Homo sapiens Catenin delta-2 (CTNND2)

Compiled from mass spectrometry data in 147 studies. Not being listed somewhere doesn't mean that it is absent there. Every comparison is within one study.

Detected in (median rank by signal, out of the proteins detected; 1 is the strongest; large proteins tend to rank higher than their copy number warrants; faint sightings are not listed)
- hippocampal graft (Homo sapiens with Mus musculus): rank 300 of 7600 (1 study)
- CA1 region of hippocampus: rank 340 of 5300 (1 study)
- perirhinal cortex: rank 360 of 4900 (1 study)
- entorhinal cortex: rank 420 of 4800 (1 study)
- hippocampus: rank 470 of 4100 (4 studies, 310 to 1000)
- iPSC-derived neural cells: rank 690 of 8300 (1 study)
- substantia nigra: rank 610 of 5000 (2 studies, 480 to 740)
- motor cortex: rank 520 of 3000 (1 study)
- pluripotent stem cell-derived neurons: rank 700 of 4100 (1 study)
- glioblastoma tumor: rank 620 of 3100 (1 study)
- white matter: rank 630 of 3100 (4 studies, 480 to 1200)
- cerebral cortex: rank 860 of 5500 (5 studies, 610 to 1800)
- high-grade glioma: rank 690 of 3500 (2 studies, 160 to 1200)
- brain: rank 830 of 4700 (5 studies, 220 to 1500)
- prefrontal cortex: rank 870 of 5000 (2 studies, 710 to 1000)
- cortical plate: rank 880 of 2600 (1 study)
- olfactory bulb: rank 980 of 3000 (2 studies, 630 to 1300)
- glioblastoma: rank 910 of 2300 (3 studies, 180 to 1800)
- iPSC-derived cortical neurons: rank 1400 of 5500 (2 studies, 520 to 2400)
- dentate gyrus: rank 1400 of 4900 (1 study)
- iPSC-derived neurons: rank 1600 of 6900 (5 studies, 600 to 5300)
- temporal cortex: rank 1400 of 4800 (2 studies)
- brainstem: rank 1300 of 4000 (1 study)
- cerebellum: rank 1300 of 3700 (5 studies, 460 to 2300)
- cortical organoids: rank 1500 of 4900 (4 studies, 480 to 1800)
- ReN-derived astrocytes: rank 1100 of 2300 (1 study)
- iPSC-derived neuronal cells: rank 2000 of 7600 (1 study)
- middle temporal gyrus: rank 1300 of 3200 (1 study)
- temporal lobe: rank 1400 of 3800 (1 study)
- LGG275 astrocytoma cells: rank 1700 of 5300 (1 study)
- chorionic villi: rank 920 of 1500 (1 study)
- amygdala: rank 980 of 1700 (1 study)
- iPSC-derived cardioids: rank 1600 of 4600 (1 study)
- sensorimotor cortex: rank 1400 of 3200 (1 study)
- frontal cortex: rank 1600 of 3900 (4 studies, 380 to 2400)
- induced neurons: rank 2000 of 5900 (5 studies, 950 to 3300)
- parietal cortex: rank 1600 of 3700 (1 study)
- D283 Med cells: rank 2700 of 9600 (1 study)
- dorsolateral prefrontal cortex: rank 1600 of 2800 (1 study)
- mesenchymal stem cells: rank 2400 of 6800 (1 study)
- occipital cortex: rank 1800 of 3800 (1 study)
- cerebral organoids: rank 2400 of 6500 (6 studies, 1200 to 4100)
- iPSC-derived astrocytes (Homo sapiens with JC polyomavirus): rank 2800 of 7600 (1 study)
- midbrain organoids: rank 2600 of 6300 (1 study)
- differentiated neural progenitor cells: rank 2500 of 5900 (1 study)
- brain organoids (Homo sapiens with Oropouche virus): rank 2400 of 5200 (1 study)
- diffuse intrinsic pontine glioma cells: rank 1900 of 3300 (1 study)
- medulla oblongata: rank 1800 of 2900 (1 study)
- ventricular zone: rank 1700 of 2600 (1 study)
- medulloblastoma tumor: rank 3100 of 8300 (1 study)
- iPSC-derived retinal pigment epithelium: rank 3000 of 7600 (1 study)
- iPSC-derived astrocytes: rank 2700 of 6100 (2 studies, 2100 to 3300)
- medulloblastoma: rank 3100 of 7700 (2 studies)
- retina: rank 2300 of 4100 (2 studies, 1300 to 3300)
- TT cells: rank 3400 of 8100 (1 study)
- iPSC-derived dopaminergic neurons: rank 3700 of 8800 (1 study)
- craniopharyngioma: rank 2400 of 3600 (1 study)
- MCF7 cells: rank 3600 of 8200 (4 studies, 3100 to 4800)
- telencephalic organoids: rank 3100 of 5900 (1 study)
- interventricular septum: rank 3100 of 5400 (1 study)
- neural progenitor cells: rank 3600 of 7500 (2 studies, 3600 to 3700)
- iPSC-derived midbrain dopaminergic neurons: rank 3600 of 6800 (2 studies, 3000 to 4200)
- stem cell-derived islets: rank 3100 of 4700 (1 study)
- breast tumor: rank 3100 of 4600 (1 study)
- 2-cell embryo: rank 3700 of 6100 (1 study)
- Hep3B2.1-7 cells: rank 3900 of 6600 (1 study)
- iPSC-derived cardiomyocytes: rank 4600 of 8800 (2 studies, 3900 to 5200)
- left ventricle: rank 4100 of 6700 (2 studies, 4000 to 4200)
- exocrine pancreas parenchyma: rank 4000 of 5900 (1 study)
- VCaP cells: rank 4400 of 7100 (1 study)
- SH-SY5Y cells: rank 4200 of 6100 (2 studies, 2400 to 5900)
- embryoid bodies: rank 5200 of 9000 (1 study)
- KCNR cells: rank 5200 of 8700 (1 study)
- exocrine pancreas: rank 4700 of 6700 (1 study)
- Mast97 cells: rank 5500 of 8700 (1 study)
- Huh7 cells: rank 6500 of 11000 (1 study)
- embryonic stem cells: rank 6100 of 9300 (2 studies)
- foreskin fibroblasts: rank 6000 of 9000 (1 study)
- HCT116 cells: rank 7100 of 11000 (1 study)
- 1321N1 cells: rank 7400 of 11000 (1 study)

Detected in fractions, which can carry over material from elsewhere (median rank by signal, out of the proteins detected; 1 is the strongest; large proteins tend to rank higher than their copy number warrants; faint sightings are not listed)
- prefrontal cortex, extracellular vesicles: rank 99 of 820 (1 study)
- hippocampus, extracellular vesicles: rank 110 of 870 (1 study)
- angular gyrus, sarkosyl-insoluble fraction: rank 340 of 7500 (1 study)
- subventricular zone, extracellular matrix: rank 100 of 700 (1 study)
- frontal cortex, extracellular matrix: rank 120 of 900 (1 study)
- NCI-H358 tumoroids, extracellular matrix extract: rank 210 of 2500 (1 study)
- caudate nucleus, extracellular vesicles: rank 160 of 840 (1 study)
- cerebral cortex, insoluble fraction: rank 210 of 1200 (1 study)
- NCI-H358 cells in decellularized lung scaffold, extracellular matrix extract (Homo sapiens with Rattus norvegicus): rank 330 of 3000 (1 study)
- spinal cord, synaptoneurosomes: rank 580 of 5500 (1 study)
- angular gyrus, Sarkosyl-soluble fraction: rank 500 of 4000 (1 study)
- cerebral cortex, synaptoneurosomes: rank 700 of 5400 (1 study)
- brain, sarkosyl-insoluble fraction: rank 540 of 2500 (1 study)
- iPSC-derived motor neurons, synaptosomes: rank 680 of 3300 (1 study)
- white matter, extracellular vesicles: rank 810 of 3500 (1 study)
- hippocampus, lysis buffer extract: rank 960 of 4300 (1 study)
- hippocampus, RIPA buffer extract: rank 1200 of 4200 (1 study)
- glioblastoma cells, mitochondria-associated membranes: rank 2000 of 7500 (1 study)

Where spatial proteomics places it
- cytosol (UniProt gives nucleus and cell junction): NCI-H2009 cells
- plasma membrane: iNeurons

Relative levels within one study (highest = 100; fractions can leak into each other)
- prostate cancer cell lines 100, endometrium cancer cell lines 99, pancreas cancer cell lines 68, bone cancer cell lines 68, down to haematopoietic and lymphoid cancer cell lines 23
- MCF7 cells 100, SK-BR-3 cells 83, HCC70 cells 56, BT-549 cells 55, down to HCC1937 cells 45
- HCC1419 cells 100, MCF7 cells 79, CAL-51 cells 39, BT-20 cells 35, down to HCC1143 cells 24
- MDA-MB-453 cells 100, HCC2157 cells 91, SUM185PE cells 68, HCC1599 cells 41, down to MDA-MB-231 cells 35
- TT cells 100, COR-L24 cells 19

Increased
- cortical organoids (IDMA medium) vs undifferentiated iPSCs [10-week cortical organoids differentiated from human induced pluripotent stem cells vs human induced pluripotent stem cells (UCLiOO017-A-1 line)]: 210× (n=3)
- cortical organoids (BrainPhys medium) vs undifferentiated iPSCs [10-week cortical organoids differentiated from human induced pluripotent stem cells vs human induced pluripotent stem cells (UCLiOO017-A-1 line)]: 77× (n=3)
- 14 days of differentiation (PBS) vs undifferentiated [human neural stem cells differentiated in culture for 14 days vs human neural stem cells in culture]: 4× (n=3)
- embryoid body differentiation vs undifferentiated stem cells [embryoid bodies differentiated from human H9 embryonic stem cells vs human H9 embryonic stem cells]: 1.6× (n=3)
- embryoid body differentiation vs undifferentiated stem cells [embryoid bodies differentiated from human HS980 embryonic stem cells vs human HS980 embryonic stem cells]: 2.3× (n=3)
- Ngn2-induced neurons (18 days) vs hiPSCs [human hiPSC-derived Ngn2-induced neurons vs human hiPSCs]: 24× (n=2)
- day 1 vs day 0 of neuronal differentiation [H9 human embryonic stem cells differentiating into induced neurons by NGN2 induction]: 1.7× (n=2)
- day 2 vs day 0 of neuronal differentiation [H9 human embryonic stem cells differentiating into induced neurons by NGN2 induction]: 1.8× (n=2)
- day 4 vs day 0 of neuronal differentiation [H9 human embryonic stem cells differentiating into induced neurons by NGN2 induction]: 2× (n=2)
- day 6 vs day 0 of neuronal differentiation [H9 human embryonic stem cells differentiating into induced neurons by NGN2 induction]: 2.3× (n=2); this study has 3 more such comparisons
- 9 days of differentiation vs undifferentiated iPSCs [human iPSC-derived NGN2-induced glial-free excitatory neurons (igNeurons) differentiated from iPSCs]: 14× (n=3)
- day 40 neurons vs undifferentiated iPSCs [human iPSC-derived NGN2-induced glial-free excitatory neurons (igNeurons) differentiated from iPSCs]: 31× (n=3)
- day 7 of neuronal induction vs undifferentiated iPSCs [human iPSC-derived cells carrying doxycycline-inducible NGN2, cultured feeder-free]: 46× (n=3)
- day 14 of neuronal induction vs undifferentiated iPSCs [human iPSC-derived cells carrying doxycycline-inducible NGN2, cultured feeder-free]: 53× (n=3)
- day 17 of differentiation vs day 0 [human induced pluripotent stem cells differentiated into keratinocytes in culture]: 2.2× (n=5)
- day 3 of neuronal differentiation vs undifferentiated iPSCs [human KOLF2.1J iPSCs differentiated into neurons in culture]: 3.3× (n=5)
- day 7 of neuronal differentiation vs undifferentiated iPSCs [human KOLF2.1J iPSCs differentiated into neurons in culture]: 12× (n=5)
- day 10 of neuronal differentiation vs undifferentiated iPSCs [human KOLF2.1J iPSCs differentiated into neurons in culture]: 21× (n=5)
- day 14 of neuronal differentiation vs undifferentiated iPSCs [human KOLF2.1J iPSCs differentiated into neurons in culture]: 34× (n=5); this study has 2 more such comparisons
- day 5 vs day 3 of doxycycline-induced NGN3 differentiation [human NGN3-inducible iPSC-derived neurons (NGN3m line) differentiated in culture]: quantified only in Day 5 (n=3)
- day 17 of differentiation vs day 0 iPSCs [human Ff-I01 iPSCs differentiated into hepatocyte-like cells in 2D culture]: 4.3× (n=2)
- day 21 of differentiation vs day 0 iPSCs [human Ff-I01 iPSCs differentiated into hepatocyte-like cells in 2D culture]: 2.9× (n=3)
- day 15 of differentiation vs day 0, wild type [human LUHMES cells differentiated towards neurons in culture]: 9.8× (n=3)
- long-term estrogen-deprived (LTED) vs parental, both serum-starved and unstimulated [human MCF7 breast cancer cells]: 2.2× (n=3)
- long-term estrogen-deprived (LTED) cells in their own estrogen-free medium vs parental cells in normal medium [human MCF7 breast cancer cells]: 2× (n=3)
- long-term estrogen deprivation vs parental regular medium [human MCF7 breast cancer cells]: 2.7× (n=3)
- palbociclib (7 days) vs DMSO, in serum-containing medium [human MDA-MB-231 breast cancer cells]: 1.5× (n=2)
- palbociclib (7 days) vs DMSO, serum-free medium for the last 24 h [human MDA-MB-231 breast cancer cells]: 1.4× (n=3)
- ALKAL2 with lorlatinib vs ALKAL2 alone, 24 h [human NB1 neuroblastoma cells]: 1.6× (n=2)
- 3D neurosphere culture vs 2D monolayer culture [iPSC-derived neural stem cells from human donors]: 1.5× (n=5)
- day 3 vs day 0 of neuronal induction, 2D culture [human ReNcell neural stem cells differentiated into neurons]: 2.8× (n=2)
- day 8 vs day 0 of neuronal induction, 2D culture [human ReNcell neural stem cells differentiated into neurons]: 3.9× (n=2)
- day 18 vs day 0 of neuronal induction, 2D culture [human ReNcell neural stem cells differentiated into neurons]: 2.9× (n=2)
- day 3 vs day 0 of neuronal induction, 3D culture [human ReNcell neural stem cells differentiated into neurons]: 2.3× (n=2); this study has 2 more such comparisons
- 4 days vs 0 min of differentiation [human pluripotent stem cells differentiating into cerebral organoids]: 2× (n=4)
- 8 days vs 0 min of differentiation [human pluripotent stem cells differentiating into cerebral organoids]: 2.2× (n=4)
- day 90 vs day 60 [intact dorsal forebrain-enriched telencephalic organoids grown from human H9 embryonic stem cells]: 1.4× (n=3)
- MS chronic inactive lesion vs control white matter [laser-microdissected formalin-fixed post-mortem human brain tissue]: 4.2× (n=3)

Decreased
- ancestral SARS-CoV-2 (7 days) vs UV-inactivated ancestral virus [human Calu-3 lung adenocarcinoma cells]: 1.3× (n=3)
- ancestral SARS-CoV-2 (7 days) vs not infected [human Calu-3 lung adenocarcinoma cells]: 1.3× (n=3)
- alpha variant SARS-CoV-2 (7 days) vs not infected [human Calu-3 lung adenocarcinoma cells]: 1.9× (n=3)
- ATG12 knockout vs wild type [day-12 induced neurons derived from human H9 embryonic stem cells]: 1.4× (n=3)
- JC polyomavirus infection (day 14) vs mock infection [small extracellular vesicles from the supernatant of human iPSC-derived astrocytes]: 1.9× (n=4)
- JC polyomavirus infection (day 21) vs mock infection [small extracellular vesicles from the supernatant of human iPSC-derived astrocytes]: 1.8× (n=4)
- JC polyomavirus infection (day 28) vs mock infection [small extracellular vesicles from the supernatant of human iPSC-derived astrocytes]: 2.6× (n=4)
- TNFα and IL-1β stimulation (14 days) vs unstimulated [small extracellular vesicles from the supernatant of human iPSC-derived astrocytes]: 12× (n=5)
- day 59 duct-like organoids vs day 13 pancreatic progenitors [pancreatic cells differentiated in vitro from human embryonic stem cell line HUES8]: 2.2× (n=3)

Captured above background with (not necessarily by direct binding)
- BirA-alpha-catenin pull-down vs BirA empty vector [streptavidin pull-downs from human Hep3B hepatocellular carcinoma cells expressing doxycycline-induced BirA-tagged proteins]: quantified only in BirA-CTNNA1 (n=4)
- TRIM24 pull-down vs IgG [RIME pull-downs from human MCF-7 cells]: quantified only in MCF-7 TRIM24 (n=4)
- mouse anti-ITM2B pull-down vs mouse IgG control [anti-ITM2B immunoprecipitates from post-mortem human retina]: 8.5× (n=3, technical repeats)

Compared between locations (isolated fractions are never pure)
- isolated cerebral vessels vs bulk cortical tissue [cortical brain tissue of healthy adult humans]: 4.3× lower (n=4)
- cortical plate vs ventricular zone [microdissected layers of human developing neocortex]: 3× higher (n=4, technical repeats)
- neurites vs somata, wild-type ZNF804A [Homo sapiens iPSC-derived cortical neurons]: 2.8× higher (n=5)
- CD44-negative GLAST-negative oligodendrocyte-like cells vs CD44-positive GLAST-positive astrocyte-like cells [sorted cells of the IDH1-mutant astrocytoma-derived line LGG275 after growth factor withdrawal]: 2.2× lower (n=3)
- nucleus vs cytosol [human neural stem cells]: 2× higher (n=4)
- white matter vs cortex in control brain [laser-microdissected formalin-fixed post-mortem human brain tissue]: 1.8× lower (n=3)

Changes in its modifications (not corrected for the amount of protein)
- S1060 phosphorylation (Q9UQB3): 4 days vs 0 min of differentiation [human pluripotent stem cells differentiating into cerebral organoids]: 1.9× higher (n=4)
- S1060 phosphorylation (Q9UQB3): 8 days vs 0 min of differentiation [human pluripotent stem cells differentiating into cerebral organoids]: 2.2× higher (n=4)
- S1065 phosphorylation (Q9UQB3): doxycycline-induced KRAS G12D vs vehicle [human iPSC-derived alveolar epithelial type 2 cells carrying doxycycline-inducible KRAS G12D]: 1.5× lower (n=4)
- S1065 phosphorylation (Q9UQB3): 4 days vs 0 min of differentiation [human pluripotent stem cells differentiating into cerebral organoids]: 2.2× higher (n=4)
- S1065 phosphorylation (Q9UQB3): 8 days vs 0 min of differentiation [human pluripotent stem cells differentiating into cerebral organoids]: 2.7× higher (n=4)
- S1072 phosphorylation (Q9UQB3): 1 day vs 0 min of differentiation [human pluripotent stem cells differentiating into cerebral organoids]: 1.5× higher (n=4)
- S1072 phosphorylation (Q9UQB3): 4 days vs 0 min of differentiation [human pluripotent stem cells differentiating into cerebral organoids]: 2.4× higher (n=4)
- S1072 phosphorylation (Q9UQB3): 8 days vs 0 min of differentiation [human pluripotent stem cells differentiating into cerebral organoids]: 2× higher (n=4)
- S1076 phosphorylation (Q9UQB3): 4 days vs 0 min of differentiation [human pluripotent stem cells differentiating into cerebral organoids]: 2× higher (n=4)
- S1076 phosphorylation (Q9UQB3): 8 days vs 0 min of differentiation [human pluripotent stem cells differentiating into cerebral organoids]: 2.7× higher (n=4)
- S201 phosphorylation (Q9UQB3): 10% serum (10 min) vs untreated [human BT-474 cells]: 3.4× lower (n=4)
- S267 phosphorylation (Q9UQB3): 4 days vs 0 min of differentiation [human pluripotent stem cells differentiating into cerebral organoids]: 3.4× higher (n=4)
- S267 phosphorylation (Q9UQB3): 8 days vs 0 min of differentiation [human pluripotent stem cells differentiating into cerebral organoids]: 4.7× higher (n=4)
- S267 phosphorylation (Q9UQB3): 10 µM ALGERNON (72 h) vs untreated [human U251 glioblastoma cells]: 3.1× lower (n=4)
- S276 phosphorylation (Q9UQB3): 8 days vs 0 min of differentiation [human pluripotent stem cells differentiating into cerebral organoids]: 1.9× higher (n=4)
- S276 phosphorylation (Q9UQB3): 10 µM ALGERNON (72 h) vs untreated [human U251 glioblastoma cells]: 1.7× lower (n=4)
- S285 phosphorylation (Q9UQB3): 10% serum (10 min) vs untreated [human ML-1 cells]: 2.8× higher (n=4)
- S415 phosphorylation (Q9UQB3): 10% serum (10 min) vs untreated [human BT-474 cells]: 1.9× higher (n=4)
- S438 phosphorylation (Q9UQB3): 10% serum (10 min) vs untreated [human BT-474 cells]: 2.3× lower (n=4)
- S461 phosphorylation (Q9UQB3): 10% serum (10 min) vs untreated [human BT-474 cells]: 2.5× higher (n=4)
- S461 phosphorylation (Q9UQB3): 10% serum (10 min) vs untreated [human ML-1 cells]: 3.5× higher (n=4)
- S461 phosphorylation (Q9UQB3): 4 days vs 0 min of differentiation [human pluripotent stem cells differentiating into cerebral organoids]: 1.3× higher (n=4)
- S461 phosphorylation (Q9UQB3): 8 days vs 0 min of differentiation [human pluripotent stem cells differentiating into cerebral organoids]: 1.7× higher (n=4)
- S474 phosphorylation (Q9UQB3): 10% serum (10 min) vs untreated [human BT-474 cells]: 1.6× lower (n=4)
- S474 phosphorylation (Q9UQB3): 8 days vs 0 min of differentiation [human pluripotent stem cells differentiating into cerebral organoids]: 3.1× higher (n=4)
- S490 phosphorylation (Q9UQB3): 10% serum (10 min) vs untreated [human ML-1 cells]: 1.6× higher (n=4)
- S511 phosphorylation (Q9UQB3): 10% serum (10 min) vs untreated [human BT-474 cells]: 2.5× lower (n=4)
- S534 phosphorylation (Q9UQB3): 10 µM ALGERNON (72 h) vs untreated [human U251 glioblastoma cells]: 1.6× lower (n=4)
- S537 phosphorylation (Q9UQB3): 10 µM ALGERNON (72 h) vs untreated [human U251 glioblastoma cells]: 1.6× lower (n=4)
- T1042 phosphorylation (Q9UQB3): 10% serum (10 min) vs untreated [human BT-474 cells]: 1.7× higher (n=4)
- T278 phosphorylation (Q9UQB3): mavacamten vs DMSO control [human cardiac organoids derived from pluripotent stem cells in culture]: quantified only in Mavacamten (n=4)
- T457 phosphorylation (Q9UQB3): 10% serum (10 min) vs untreated [human BT-474 cells]: 2.6× higher (n=4)
- T457 and/or S461 phosphorylation (Q9UQB3): doxycycline-induced KRAS G12D vs vehicle [human iPSC-derived alveolar epithelial type 2 cells carrying doxycycline-inducible KRAS G12D]: 1.5× lower (n=4)